== Serine/threonine-protein kinase 2 (OPG054) in Vaccinia virus ==

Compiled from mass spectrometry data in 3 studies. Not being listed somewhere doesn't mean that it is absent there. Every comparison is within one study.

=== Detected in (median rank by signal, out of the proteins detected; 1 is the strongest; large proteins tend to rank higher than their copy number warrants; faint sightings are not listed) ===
- HFFF-TERT fibroblasts (Homo sapiens with Vaccinia virus) | rank 2600 of 6500 (2 studies, 2100 to 3100)
- THP-1 macrophages (Homo sapiens with Vaccinia virus) | rank 3000 of 7200 (1 study)

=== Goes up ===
- human HFFF-TERT fibroblasts; vaccinia virus 6 h vs 18 h mock: 3.6-fold (n=3)
- human HFFF-TERT fibroblasts; vaccinia virus 8 h vs 18 h mock: 8.3-fold (n=3)
- human HFFF-TERT fibroblasts; vaccinia virus 12 h vs 18 h mock: 21-fold (n=3)
- human HFFF-TERT fibroblasts; vaccinia virus 18 h vs 18 h mock: 31-fold (n=3)
- human HFFF-TERT fibroblasts; C6L-deleted vs wild-type vaccinia virus infection (12 h): 1.4-fold (n=3)
- human HFFF-TERT telomerase-immortalised foreskin fibroblasts; MVA infection (4 h) vs mock-infected: 5.5-fold (n=2)
- human HFFF-TERT telomerase-immortalised foreskin fibroblasts; MVA infection (8 h) vs mock-infected: 7.7-fold (n=2)
- human HFFF-TERT telomerase-immortalised foreskin fibroblasts; MVA infection (12 h) vs mock-infected: 11-fold (n=2)
- human HFFF-TERT telomerase-immortalised foreskin fibroblasts; MVA infection (18 h) vs mock-infected: 11-fold (n=2)
- human HFFF-TERT telomerase-immortalised foreskin fibroblasts; MVA infection with cytosine arabinoside (18 h) vs mock-infected: 4-fold (n=2)
- human PANC-1 pancreatic carcinoma cells; vvDD-IL15 vaccinia virus infection vs mock: 6.9-fold (n=4)
- human PANC-1 pancreatic carcinoma cells; vvDD-IL2 vaccinia virus infection vs mock: 5.1-fold (n=4)
- PMA-differentiated human THP-1 macrophages; MVA infection (4 h) vs mock-infected (4 h): 82-fold (n=2)
- PMA-differentiated human THP-1 macrophages; MVA infection (12 h) vs mock-infected (12 h): 150-fold (n=2)
- PMA-differentiated human THP-1 macrophages; MVA infection with cytosine arabinoside (12 h) vs mock-infected (12 h): 81-fold (n=2)
- PMA-differentiated human THP-1 macrophages; heat-inactivated MVA (12 h) vs mock-infected (12 h): 34-fold (n=2)

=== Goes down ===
- human HFFF-TERT fibroblasts; MG132 (from 2 h after infection) vs no MG132, in vaccinia virus infection at 12 h: 2.8-fold (n=3)

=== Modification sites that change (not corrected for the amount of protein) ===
- S8 phosphorylation (Q89121): human PANC-1 pancreatic carcinoma cells; vvDD-IL2 vaccinia virus infection vs mock: 1.5-fold higher (n=4)